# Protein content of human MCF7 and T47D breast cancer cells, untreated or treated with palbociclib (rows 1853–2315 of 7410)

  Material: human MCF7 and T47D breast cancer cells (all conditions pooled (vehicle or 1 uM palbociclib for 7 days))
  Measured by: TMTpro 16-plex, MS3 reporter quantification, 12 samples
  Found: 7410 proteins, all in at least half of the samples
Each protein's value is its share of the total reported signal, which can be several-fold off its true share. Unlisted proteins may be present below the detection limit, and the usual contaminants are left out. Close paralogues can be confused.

| rank | gene | accession | amount (ppm) |
| --- | --- | --- | --- |
| 1853 | COG6 | Q9Y2V7 | 160 |
| 1854 | AGR3 | Q8TD06 | 160 |
| 1855 | ATP6V1E1 | P36543 | 160 |
| 1856 | PUS7 | Q96PZ0 | 160 |
| 1857 | TBC1D9B | Q66K14 | 160 |
| 1858 | FNBP1 | Q96RU3 | 160 |
| 1859 | BCL9L | Q86UU0 | 160 |
| 1860 | ZW10 | O43264 | 160 |
| 1861 | GGA1 | Q9UJY5 | 160 |
| 1862 | CDC27 | P30260 | 160 |
| 1863 | GNAS | Q5JWF2 | 150 |
| 1864 | TRIM16 | O95361 | 150 |
| 1865 | FHL1 | Q13642 | 150 |
| 1866 | ARFGEF2 | Q9Y6D5 | 150 |
| 1867 | MCTS1 | Q9ULC4 | 150 |
| 1868 | NOS1AP | O75052 | 150 |
| 1869 | WASH2P | Q6VEQ5 | 150 |
| 1870 | HNRNPLL | Q8WVV9 | 150 |
| 1871 | ZNFX1 | Q9P2E3 | 150 |
| 1872 | PPFIA1 | Q13136 | 150 |
| 1873 | SEMA3C | Q99985 | 150 |
| 1874 | SDSL | Q96GA7 | 150 |
| 1875 | MAP1S | Q66K74 | 150 |
| 1876 | AKT1S1 | Q96B36 | 150 |
| 1877 | MYCBP | Q99417 | 150 |
| 1878 | ARFGAP1 | Q8N6T3 | 150 |
| 1879 | CHMP4B | Q9H444 | 150 |
| 1880 | HIBCH | Q6NVY1 | 150 |
| 1881 | MIPEP | Q99797 | 150 |
| 1882 | KIFBP | Q96EK5 | 150 |
| 1883 | TBL1XR1 | Q9BZK7 | 150 |
| 1884 | STK26 | Q9P289 | 150 |
| 1885 | DOCK6 | Q96HP0 | 150 |
| 1886 | SCAMP3 | O14828 | 150 |
| 1887 | RPL22 | P35268 | 150 |
| 1888 | SRSF11 | Q05519 | 150 |
| 1889 | RAB12 | Q6IQ22 | 150 |
| 1890 | BAIAP2L1 | Q9UHR4 | 150 |
| 1891 | DDRGK1 | Q96HY6 | 150 |
| 1892 | INTS3 | Q68E01 | 150 |
| 1893 | GLUL | P15104 | 150 |
| 1894 | MRPS18A | Q9NVS2 | 150 |
| 1895 | TRMT5 | Q32P41 | 150 |
| 1896 | PFAS | O15067 | 150 |
| 1897 | SRRM1 | Q8IYB3 | 150 |
| 1898 | ALDOC | P09972 | 150 |
| 1899 | ZPR1 | O75312 | 150 |
| 1900 | LUC7L | Q9NQ29 | 150 |
| 1901 | ARHGEF12 | Q9NZN5 | 150 |
| 1902 | THUMPD3 | Q9BV44 | 150 |
| 1903 | ZNF598 | Q86UK7 | 150 |
| 1904 | WDR18 | Q9BV38 | 150 |
| 1905 | ITGA2 | P17301 | 150 |
| 1906 | S100A16 | Q96FQ6 | 150 |
| 1907 | BYSL | Q13895 | 150 |
| 1908 | SPECC1L | Q69YQ0 | 150 |
| 1909 | EXOC6 | Q8TAG9 | 150 |
| 1910 | VPS8 | Q8N3P4 | 150 |
| 1911 | DCXR | Q7Z4W1 | 150 |
| 1912 | PCNT | O95613 | 150 |
| 1913 | NDUFB5 | O43674 | 150 |
| 1914 | SDAD1 | Q9NVU7 | 150 |
| 1915 | RBM34 | P42696 | 150 |
| 1916 | PCBP2 | Q15366 | 150 |
| 1917 | CYB5R3 | P00387 | 150 |
| 1918 | SPATS2L | Q9NUQ6 | 150 |
| 1919 | DPP7 | Q9UHL4 | 150 |
| 1920 | TMED2 | Q15363 | 150 |
| 1921 | ARF6 | P62330 | 150 |
| 1922 | PTGR1 | Q14914 | 150 |
| 1923 | HDGFL3 | Q9Y3E1 | 150 |
| 1924 | PYCR3 | Q53H96 | 150 |
| 1925 | RBBP7 | Q16576 | 150 |
| 1926 | LSM6 | P62312 | 150 |
| 1927 | HOOK3 | Q86VS8 | 150 |
| 1928 | WDR12 | Q9GZL7 | 150 |
| 1929 | AGA | P20933 | 150 |
| 1930 | RSU1 | Q15404 | 150 |
| 1931 | IRGQ | Q8WZA9 | 150 |
| 1932 | ACAT2 | Q9BWD1 | 150 |
| 1933 | ACADM | P11310 | 150 |
| 1934 | ARFGAP3 | Q9NP61 | 150 |
| 1935 | ILVBL | A1L0T0 | 150 |
| 1936 | SEC24D | O94855 | 150 |
| 1937 | PLOD3 | O60568 | 150 |
| 1938 | NFS1 | Q9Y697 | 150 |
| 1939 | COX5B | P10606 | 150 |
| 1940 | VPS50 | Q96JG6 | 150 |
| 1941 | PSMA2 | P25787 | 150 |
| 1942 | TPD52L1 | Q16890 | 150 |
| 1943 | ASAH1 | Q13510 | 150 |
| 1944 | PGP | A6NDG6 | 150 |
| 1945 | PABPN1 | Q86U42 | 150 |
| 1946 | RBBP6 | Q7Z6E9 | 150 |
| 1947 | CAPG | P40121 | 150 |
| 1948 | CD59 | P13987 | 150 |
| 1949 | TPMT | P51580 | 150 |
| 1950 | PALLD | Q8WX93 | 150 |
| 1951 | S100A14 | Q9HCY8 | 150 |
| 1952 | ATP6V1B2 | P21281 | 150 |
| 1953 | CDK5 | Q00535 | 150 |
| 1954 | MRPL30 | Q8TCC3 | 150 |
| 1955 | NUP88 | Q99567 | 150 |
| 1956 | TOR1A | O14656 | 150 |
| 1957 | PPP2R5D | Q14738 | 150 |
| 1958 | H2AX | P16104 | 150 |
| 1959 | OGFOD1 | Q8N543 | 150 |
| 1960 | VPS26B | Q4G0F5 | 150 |
| 1961 | ABHD11 | Q8NFV4 | 150 |
| 1962 | COG3 | Q96JB2 | 150 |
| 1963 | SLC38A1 | Q9H2H9 | 150 |
| 1964 | RFC2 | P35250 | 150 |
| 1965 | ARPC1A | Q92747 | 150 |
| 1966 | PFDN2 | Q9UHV9 | 150 |
| 1967 | NUP50 | Q9UKX7 | 150 |
| 1968 | RPL21 | P46778 | 150 |
| 1969 | OPTN | Q96CV9 | 150 |
| 1970 | YARS2 | Q9Y2Z4 | 150 |
| 1971 | TSC22D4 | Q9Y3Q8 | 150 |
| 1972 | RPS21 | P63220 | 150 |
| 1973 | SUN1 | O94901 | 150 |
| 1974 | CNOT3 | O75175 | 140 |
| 1975 | RAB1B | Q9H0U4 | 140 |
| 1976 | THOC5 | Q13769 | 140 |
| 1977 | ETFDH | Q16134 | 140 |
| 1978 | DRG2 | P55039 | 140 |
| 1979 | SLC25A10 | Q9UBX3 | 140 |
| 1980 | EPHX1 | P07099 | 140 |
| 1981 | TMEM214 | Q6NUQ4 | 140 |
| 1982 | HACD3 | Q9P035 | 140 |
| 1983 | GALNS | P34059 | 140 |
| 1984 | HOOK2 | Q96ED9 | 140 |
| 1985 | UTP6 | Q9NYH9 | 140 |
| 1986 | COX7A2L | O14548 | 140 |
| 1987 | PLBD2 | Q8NHP8 | 140 |
| 1988 | RIDA | P52758 | 140 |
| 1989 | STRN | O43815 | 140 |
| 1990 | REXO2 | Q9Y3B8 | 140 |
| 1991 | IGSF3 | O75054 | 140 |
| 1992 | NUP54 | Q7Z3B4 | 140 |
| 1993 | PPP1R9B | Q96SB3 | 140 |
| 1994 | MTHFS | P49914 | 140 |
| 1995 | UBXN7 | O94888 | 140 |
| 1996 | TARS2 | Q9BW92 | 140 |
| 1997 | SRM | P19623 | 140 |
| 1998 | DHX8 | Q14562 | 140 |
| 1999 | UTP11 | Q9Y3A2 | 140 |
| 2000 | PARD6B | Q9BYG5 | 140 |
| 2001 | MRPL48 | Q96GC5 | 140 |
| 2002 | WNK1 | Q9H4A3 | 140 |
| 2003 | TXNRD2 | Q9NNW7 | 140 |
| 2004 | GYG1 | P46976 | 140 |
| 2005 | ZNF622 | Q969S3 | 140 |
| 2006 | RRP1B | Q14684 | 140 |
| 2007 | DNAJC1 | Q96KC8 | 140 |
| 2008 | SLFN5 | Q08AF3 | 140 |
| 2009 | EEFSEC | P57772 | 140 |
| 2010 | WBP11 | Q9Y2W2 | 140 |
| 2011 | UBE3C | Q15386 | 140 |
| 2012 | DDX39B | Q13838 | 140 |
| 2013 | LSM2 | Q9Y333 | 140 |
| 2014 | ATP9A | O75110 | 140 |
| 2015 | ERLIN1 | O75477 | 140 |
| 2016 | CCDC90B | Q9GZT6 | 140 |
| 2017 | STX7 | O15400 | 140 |
| 2018 | NAE1 | Q13564 | 140 |
| 2019 | MTPAP | Q9NVV4 | 140 |
| 2020 | CERS2 | Q96G23 | 140 |
| 2021 | ARF3 | P61204 | 140 |
| 2022 | AQR | O60306 | 140 |
| 2023 | FAM91A1 | Q658Y4 | 140 |
| 2024 | RPRD2 | Q5VT52 | 140 |
| 2025 | TPRN | Q4KMQ1 | 140 |
| 2026 | TXNDC12 | O95881 | 140 |
| 2027 | NUP62 | P37198 | 140 |
| 2028 | OTULIN | Q96BN8 | 140 |
| 2029 | PSMG2 | Q969U7 | 140 |
| 2030 | NUB1 | Q9Y5A7 | 140 |
| 2031 | DNAJC10 | Q8IXB1 | 140 |
| 2032 | DNTTIP2 | Q5QJE6 | 140 |
| 2033 | ECE1 | P42892 | 140 |
| 2034 | RALA | P11233 | 140 |
| 2035 | HCCS | P53701 | 140 |
| 2036 | DHX38 | Q92620 | 140 |
| 2037 | MOB1B | Q7L9L4 | 140 |
| 2038 | MIX23 | Q4VC31 | 140 |
| 2039 | NELFA | Q9H3P2 | 140 |
| 2040 | EIF4E | P06730 | 140 |
| 2041 | LMCD1 | Q9NZU5 | 140 |
| 2042 | YTHDF3 | Q7Z739 | 140 |
| 2043 | FAF1 | Q9UNN5 | 140 |
| 2044 | NOC3L | Q8WTT2 | 140 |
| 2045 | MTMR1 | Q13613 | 140 |
| 2046 | RAB5C | P51148 | 140 |
| 2047 | TPM1 | P09493 | 140 |
| 2048 | VPS33B | Q9H267 | 140 |
| 2049 | SFSWAP | Q12872 | 140 |
| 2050 | PSMD10 | O75832 | 140 |
| 2051 | ZMYM3 | Q14202 | 140 |
| 2052 | NPEPL1 | Q8NDH3 | 140 |
| 2053 | TACC2 | O95359 | 140 |
| 2054 | SURF6 | O75683 | 140 |
| 2055 | STRN4 | Q9NRL3 | 140 |
| 2056 | SNU13 | P55769 | 140 |
| 2057 | POLA1 | P09884 | 140 |
| 2058 | YBX3 | P16989 | 140 |
| 2059 | TTLL12 | Q14166 | 140 |
| 2060 | MKRN2 | Q9H000 | 140 |
| 2061 | ORC5 | O43913 | 140 |
| 2062 | DHTKD1 | Q96HY7 | 140 |
| 2063 | GUSB | P08236 | 140 |
| 2064 | UBE4B | O95155 | 140 |
| 2065 | LNPK | Q9C0E8 | 140 |
| 2066 | PPME1 | Q9Y570 | 140 |
| 2067 | PPP1R2 | P41236 | 140 |
| 2068 | SCAF4 | O95104 | 140 |
| 2069 | SEC24A | O95486 | 140 |
| 2070 | ZCCHC8 | Q6NZY4 | 140 |
| 2071 | RPL18 | Q07020 | 140 |
| 2072 | MAGED1 | Q9Y5V3 | 140 |
| 2073 | RPP30 | P78346 | 140 |
| 2074 | BRIP1 | Q9BX63 | 140 |
| 2075 | GATAD2B | Q8WXI9 | 140 |
| 2076 | NMI | Q13287 | 140 |
| 2077 | OSTF1 | Q92882 | 140 |
| 2078 | KIF21A | Q7Z4S6 | 140 |
| 2079 | TACSTD2 | P09758 | 140 |
| 2080 | MRPS9 | P82933 | 140 |
| 2081 | RTN4 | Q9NQC3 | 140 |
| 2082 | TAOK3 | Q9H2K8 | 140 |
| 2083 | EML3 | Q32P44 | 140 |
| 2084 | COX5A | P20674 | 140 |
| 2085 | ALDH16A1 | Q8IZ83 | 140 |
| 2086 | ARHGAP17 | Q68EM7 | 140 |
| 2087 | SETD7 | Q8WTS6 | 140 |
| 2088 | METTL26 | Q96S19 | 140 |
| 2089 | CHMP2B | Q9UQN3 | 140 |
| 2090 | CTNNBL1 | Q8WYA6 | 140 |
| 2091 | GYS1 | P13807 | 140 |
| 2092 | KPNA1 | P52294 | 140 |
| 2093 | TOMM40 | O96008 | 140 |
| 2094 | SCPEP1 | Q9HB40 | 140 |
| 2095 | TEX10 | Q9NXF1 | 140 |
| 2096 | ACOT7 | O00154 | 140 |
| 2097 | PURB | Q96QR8 | 140 |
| 2098 | MYG1 | Q9HB07 | 140 |
| 2099 | PATJ | Q8NI35 | 140 |
| 2100 | TUBA4A | P68366 | 140 |
| 2101 | CRIP2 | P52943 | 140 |
| 2102 | PPIL1 | Q9Y3C6 | 140 |
| 2103 | CDK4 | P11802 | 140 |
| 2104 | MED24 | O75448 | 140 |
| 2105 | MRPS26 | Q9BYN8 | 140 |
| 2106 | TAF7 | Q15545 | 140 |
| 2107 | TRAPPC3 | O43617 | 140 |
| 2108 | PDCD5 | O14737 | 140 |
| 2109 | DIMT1 | Q9UNQ2 | 140 |
| 2110 | DICER1 | Q9UPY3 | 140 |
| 2111 | TP53RK | Q96S44 | 140 |
| 2112 | FMR1 | Q06787 | 140 |
| 2113 | YY1 | P25490 | 140 |
| 2114 | CLCC1 | Q96S66 | 140 |
| 2115 | HSPB8 | Q9UJY1 | 140 |
| 2116 | CYC1 | P08574 | 140 |
| 2117 | DHRS7 | Q9Y394 | 140 |
| 2118 | CRK | P46108 | 140 |
| 2119 | PPCS | Q9HAB8 | 140 |
| 2120 | ARIH1 | Q9Y4X5 | 140 |
| 2121 | VPS11 | Q9H270 | 130 |
| 2122 | WDR82 | Q6UXN9 | 130 |
| 2123 | GMDS | O60547 | 130 |
| 2124 | GLYR1 | Q49A26 | 130 |
| 2125 | ARMCX3 | Q9UH62 | 130 |
| 2126 | RBM12B | Q8IXT5 | 130 |
| 2127 | CRYZL1 | O95825 | 130 |
| 2128 | GPHN | Q9NQX3 | 130 |
| 2129 | PTRH2 | Q9Y3E5 | 130 |
| 2130 | DNAJC5 | Q9H3Z4 | 130 |
| 2131 | RALGAPA1 | Q6GYQ0 | 130 |
| 2132 | GNL2 | Q13823 | 130 |
| 2133 | DIABLO | Q9NR28 | 130 |
| 2134 | ESRP2 | Q9H6T0 | 130 |
| 2135 | NAGLU | P54802 | 130 |
| 2136 | STK10 | O94804 | 130 |
| 2137 | ARMC6 | Q6NXE6 | 130 |
| 2138 | LYPLA1 | O75608 | 130 |
| 2139 | PIK3C2A | O00443 | 130 |
| 2140 | WDR26 | Q9H7D7 | 130 |
| 2141 | MAIP1 | Q8WWC4 | 130 |
| 2142 | TAP2 | Q03519 | 130 |
| 2143 | PUS1 | Q9Y606 | 130 |
| 2144 | PRKRA | O75569 | 130 |
| 2145 | ZZEF1 | O43149 | 130 |
| 2146 | SLC38A10 | Q9HBR0 | 130 |
| 2147 | AP3M1 | Q9Y2T2 | 130 |
| 2148 | SLC44A2 | Q8IWA5 | 130 |
| 2149 | IRF2BP1 | Q8IU81 | 130 |
| 2150 | SMPD4 | Q9NXE4 | 130 |
| 2151 | SSR1 | P43307 | 130 |
| 2152 | KIF2A | O00139 | 130 |
| 2153 | MVK | Q03426 | 130 |
| 2154 | EMC8 | O43402 | 130 |
| 2155 | FHL2 | Q14192 | 130 |
| 2156 | GRSF1 | Q12849 | 130 |
| 2157 | IPO11 | Q9UI26 | 130 |
| 2158 | BANF1 | O75531 | 130 |
| 2159 | POLR3A | O14802 | 130 |
| 2160 | POLR2H | P52434 | 130 |
| 2161 | PHF14 | O94880 | 130 |
| 2162 | UBQLN4 | Q9NRR5 | 130 |
| 2163 | FUNDC2 | Q9BWH2 | 130 |
| 2164 | ILKAP | Q9H0C8 | 130 |
| 2165 | CNP | P09543 | 130 |
| 2166 | ANXA1 | P04083 | 130 |
| 2167 | ABRAXAS2 | Q15018 | 130 |
| 2168 | PELP1 | Q8IZL8 | 130 |
| 2169 | SAMM50 | Q9Y512 | 130 |
| 2170 | FOXK1 | P85037 | 130 |
| 2171 | USP47 | Q96K76 | 130 |
| 2172 | METTL3 | Q86U44 | 130 |
| 2173 | DHODH | Q02127 | 130 |
| 2174 | MLYCD | O95822 | 130 |
| 2175 | CNOT10 | Q9H9A5 | 130 |
| 2176 | BPHL | Q86WA6 | 130 |
| 2177 | HNRNPH2 | P55795 | 130 |
| 2178 | CFDP1 | Q9UEE9 | 130 |
| 2179 | ARAF | P10398 | 130 |
| 2180 | AUP1 | Q9Y679 | 130 |
| 2181 | CPSF1 | Q10570 | 130 |
| 2182 | LMO7 | Q8WWI1 | 130 |
| 2183 | NCDN | Q9UBB6 | 130 |
| 2184 | GHITM | Q9H3K2 | 130 |
| 2185 | SCAF1 | Q9H7N4 | 130 |
| 2186 | CDC23 | Q9UJX2 | 130 |
| 2187 | H1-4 | P10412 | 130 |
| 2188 | NSUN5 | Q96P11 | 130 |
| 2189 | SLC7A5 | Q01650 | 130 |
| 2190 | MRPL44 | Q9H9J2 | 130 |
| 2191 | SYTL4 | Q96C24 | 130 |
| 2192 | SH3BP1 | Q9Y3L3 | 130 |
| 2193 | MPHOSPH10 | O00566 | 130 |
| 2194 | TRIR | Q9BQ61 | 130 |
| 2195 | UBE2V1 | Q13404 | 130 |
| 2196 | CAPS | Q13938 | 130 |
| 2197 | PDCD4 | Q53EL6 | 130 |
| 2198 | NEK9 | Q8TD19 | 130 |
| 2199 | ALG1 | Q9BT22 | 130 |
| 2200 | RBM47 | A0AV96 | 130 |
| 2201 | DDX60 | Q8IY21 | 130 |
| 2202 | DCAF13 | Q9NV06 | 130 |
| 2203 | OGFR | Q9NZT2 | 130 |
| 2204 | NUDT9 | Q9BW91 | 130 |
| 2205 | RAB3D | O95716 | 130 |
| 2206 | ARL3 | P36405 | 130 |
| 2207 | QKI | Q96PU8 | 130 |
| 2208 | TIAL1 | Q01085 | 130 |
| 2209 | TUBA1C | Q9BQE3 | 130 |
| 2210 | DYNLL1 | P63167 | 130 |
| 2211 | CDC73 | Q6P1J9 | 130 |
| 2212 | NDUFB7 | P17568 | 130 |
| 2213 | PCID2 | Q5JVF3 | 130 |
| 2214 | APOOL | Q6UXV4 | 130 |
| 2215 | PFKFB2 | O60825 | 130 |
| 2216 | MMS19 | Q96T76 | 130 |
| 2217 | COIL | P38432 | 130 |
| 2218 | ADSL | P30566 | 130 |
| 2219 | RPL36 | Q9Y3U8 | 130 |
| 2220 | HINT1 | P49773 | 130 |
| 2221 | TSR1 | Q2NL82 | 130 |
| 2222 | DLGAP4 | Q9Y2H0 | 130 |
| 2223 | EFHD2 | Q96C19 | 130 |
| 2224 | MPRIP | Q6WCQ1 | 130 |
| 2225 | TBC1D23 | Q9NUY8 | 130 |
| 2226 | EIF2B5 | Q13144 | 130 |
| 2227 | DNAJA4 | Q8WW22 | 130 |
| 2228 | GORASP2 | Q9H8Y8 | 130 |
| 2229 | ENSA | O43768 | 130 |
| 2230 | MLPH | Q9BV36 | 130 |
| 2231 | MED12 | Q93074 | 130 |
| 2232 | PSMB4 | P28070 | 130 |
| 2233 | TMTC3 | Q6ZXV5 | 130 |
| 2234 | FKBP9 | O95302 | 130 |
| 2235 | TASOR2 | Q5VWN6 | 130 |
| 2236 | SNX27 | Q96L92 | 130 |
| 2237 | CBR1 | P16152 | 130 |
| 2238 | RBM8A | Q9Y5S9 | 130 |
| 2239 | RPS20 | P60866 | 130 |
| 2240 | HK2 | P52789 | 130 |
| 2241 | M6PR | P20645 | 130 |
| 2242 | PGAM5 | Q96HS1 | 130 |
| 2243 | PFDN4 | Q9NQP4 | 130 |
| 2244 | LIG1 | P18858 | 130 |
| 2245 | OPLAH | O14841 | 130 |
| 2246 | CNPY3 | Q9BT09 | 130 |
| 2247 | PTMS | P20962 | 130 |
| 2248 | FAHD1 | Q6P587 | 130 |
| 2249 | COPS6 | Q7L5N1 | 120 |
| 2250 | PARD3 | Q8TEW0 | 120 |
| 2251 | ARID1A | O14497 | 120 |
| 2252 | BAX | Q07812 | 120 |
| 2253 | RAB5A | P20339 | 120 |
| 2254 | PCYT2 | Q99447 | 120 |
| 2255 | TTC19 | Q6DKK2 | 120 |
| 2256 | F11R | Q9Y624 | 120 |
| 2257 | ARL1 | P40616 | 120 |
| 2258 | PACSIN3 | Q9UKS6 | 120 |
| 2259 | DOCK7 | Q96N67 | 120 |
| 2260 | SF3A2 | Q15428 | 120 |
| 2261 | WBP4 | O75554 | 120 |
| 2262 | NFKB1 | P19838 | 120 |
| 2263 | COTL1 | Q14019 | 120 |
| 2264 | FDXR | P22570 | 120 |
| 2265 | MSH3 | P20585 | 120 |
| 2266 | TBC1D1 | Q86TI0 | 120 |
| 2267 | LAMP1 | P11279 | 120 |
| 2268 | CPNE1 | Q99829 | 120 |
| 2269 | FASTKD2 | Q9NYY8 | 120 |
| 2270 | ASH2L | Q9UBL3 | 120 |
| 2271 | NOP16 | Q9Y3C1 | 120 |
| 2272 | LNPEP | Q9UIQ6 | 120 |
| 2273 | POLR1A | O95602 | 120 |
| 2274 | BAG5 | Q9UL15 | 120 |
| 2275 | SCCPDH | Q8NBX0 | 120 |
| 2276 | SEPTIN11 | Q9NVA2 | 120 |
| 2277 | UBA3 | Q8TBC4 | 120 |
| 2278 | CIRBP | Q14011 | 120 |
| 2279 | C6orf132 | Q5T0Z8 | 120 |
| 2280 | CHORDC1 | Q9UHD1 | 120 |
| 2281 | BMS1 | Q14692 | 120 |
| 2282 | NDUFS5 | O43920 | 120 |
| 2283 | GLE1 | Q53GS7 | 120 |
| 2284 | MRTFB | Q9ULH7 | 120 |
| 2285 | SEPTIN8 | Q92599 | 120 |
| 2286 | NIFK | Q9BYG3 | 120 |
| 2287 | XPC | Q01831 | 120 |
| 2288 | PHAX | Q9H814 | 120 |
| 2289 | NIF3L1 | Q9GZT8 | 120 |
| 2290 | PANK4 | Q9NVE7 | 120 |
| 2291 | POLD3 | Q15054 | 120 |
| 2292 | SYNJ2BP | P57105 | 120 |
| 2293 | NCLN | Q969V3 | 120 |
| 2294 | JPT1 | Q9UK76 | 120 |
| 2295 | PIGS | Q96S52 | 120 |
| 2296 | PRORP | O15091 | 120 |
| 2297 | GNL3L | Q9NVN8 | 120 |
| 2298 | WDR70 | Q9NW82 | 120 |
| 2299 | NBEAL2 | Q6ZNJ1 | 120 |
| 2300 | NDUFS6 | O75380 | 120 |
| 2301 | TAOK1 | Q7L7X3 | 120 |
| 2302 | GBE1 | Q04446 | 120 |
| 2303 | PHF6 | Q8IWS0 | 120 |
| 2304 | DIS3L2 | Q8IYB7 | 120 |
| 2305 | OSBPL8 | Q9BZF1 | 120 |
| 2306 | RIPK1 | Q13546 | 120 |
| 2307 | SRFBP1 | Q8NEF9 | 120 |
| 2308 | HBS1L | Q9Y450 | 120 |
| 2309 | SNAP23 | O00161 | 120 |
| 2310 | NOL6 | Q9H6R4 | 120 |
| 2311 | UEVLD | Q8IX04 | 120 |
| 2312 | MAT2B | Q9NZL9 | 120 |
| 2313 | PPP1R21 | Q6ZMI0 | 120 |
| 2314 | UBR7 | Q8N806 | 120 |
| 2315 | SEPHS1 | P49903 | 120 |